**SEY1 GB1/RHD3-type G domain-containing protein, Chaetomium thermophilum [G0RYQ1]**

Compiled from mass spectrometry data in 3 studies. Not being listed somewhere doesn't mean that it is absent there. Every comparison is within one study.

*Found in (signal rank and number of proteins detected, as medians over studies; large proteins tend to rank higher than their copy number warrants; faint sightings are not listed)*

mycelium  #710 of 3700 (1 study)
cultured cells  #1400 of 5000 (1 study)

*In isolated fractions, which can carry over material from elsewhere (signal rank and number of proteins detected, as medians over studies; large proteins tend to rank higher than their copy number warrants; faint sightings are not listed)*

cultured cells, high-molecular-weight SEC fractions  #370 of 3000 (1 study)